**MMS2 Ubiquitin-conjugating enzyme variant MMS2 in Saccharomyces cerevisiae**

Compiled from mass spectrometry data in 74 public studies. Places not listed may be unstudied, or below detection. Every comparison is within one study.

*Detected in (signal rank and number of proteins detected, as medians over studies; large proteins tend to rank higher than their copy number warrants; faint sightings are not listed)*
- colonies — no. 600 of 2500 (1 study)
- meiotic cells — no. 810 of 2600 (1 study)
- cultured cells — no. 1100 of 3100 (69 studies, middle half 780 to 1400)

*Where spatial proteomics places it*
- cytosol — yeast cells

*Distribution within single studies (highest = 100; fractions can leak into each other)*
- fractions of cultured cells: 30 kDa filter retentate 100, 50 kDa filter retentate 30, 100 kDa filter retentate 20
- fractions of cultured cells: cytosol 100, 12,000 g pellet 29, 24,000 g pellet 28, 3,000 g pellet 27, down to 78,000 g pellet 22

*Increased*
- wild-type Saccharomyces cerevisiae cells grown in SCD medium | tunicamycin (4 h) vs untreated | 1.7× (n=4)
- Saccharomyces cerevisiae chemostat cultures at dilution rate 0.2 per hour | nitrogen limitation (C/N 50) vs carbon limitation | 1.6× (n=2)
- chromatin fraction of alpha-factor G1-arrested Saccharomyces cerevisiae cells | Zeocin vs untreated, in wild-type cells | 1.3× (n=3)
- Saccharomyces cerevisiae cells | Hsf1 depletion with Msn2/Msn4 deletion vs wild type, at 37 °C for 60 min | 6.8× (n=3)
- clarified lysate of Saccharomyces cerevisiae BY4742 cells from log-phase culture | desiccated and rehydrated soluble fraction vs total lysate | 1.5× (n=3)
- whole-cell homogenate of Saccharomyces cerevisiae (strain SSY122) cells grown in SCD medium | 2 ug/ml tunicamycin (3 h) vs untreated | 1.6× (n=3)
- baker's yeast cells | FAS2 promoter and 5' UTR swap vs wild type | 2× (n=4)

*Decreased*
- Saccharomyces cerevisiae cells | 2 h recovery vs YPE growth, wild type | 1.6× (n=3)